Homo sapiens CFAP99 – Cilia- and flagella-associated protein 99

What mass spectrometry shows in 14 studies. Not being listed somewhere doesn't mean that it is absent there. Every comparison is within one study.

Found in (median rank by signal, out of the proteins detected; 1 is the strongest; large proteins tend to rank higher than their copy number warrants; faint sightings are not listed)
• dental pulp stem cells — #670 of 4400 (1 study)
• pancreas — #2200 of 6200 (1 study)
• sperm — #2300 of 6800 (2 studies, 2300 to 2400)
• high-grade glioma — #1400 of 2300 (1 study)
• vertebra — #2200 of 5700 (1 study)
• skull — #2200 of 5100 (1 study)
• ovarian tumor — #3000 of 8900 (1 study)
• bronchial epithelial cells — #2000 of 3700 (1 study)
• nasal epithelium ALI culture — #2200 of 4300 (1 study)
• adrenal gland — #2800 of 6900 (2 studies, 2600 to 3000)
• nasal epithelium ALI culture (Homo sapiens with Severe acute respiratory syndrome coronavirus 2) — #2300 of 4300 (1 study)
• medulloblastoma — #3600 of 8200 (1 study)
• medulloblastoma tumor — #3700 of 8300 (1 study)
• KCNR cells — #4400 of 8700 (1 study)
• MAST109 cells — #4900 of 8700 (1 study)
• Mast97 cells — #5000 of 8700 (1 study)

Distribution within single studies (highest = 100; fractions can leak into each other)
• skull 100, vertebra 91, pelvis 43

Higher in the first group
• adrenal gland tissue from children | adrenocortical tumour vs normal adrenal tissue | 1.6× (n=32)

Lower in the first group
• human SH-SY5Y neuroblastoma cells | differentiated vs undifferentiated, wild type | 2.1× (n=3)

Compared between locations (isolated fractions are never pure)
• Homo sapiens | skull vs pelvis | 2.3× higher (n=15)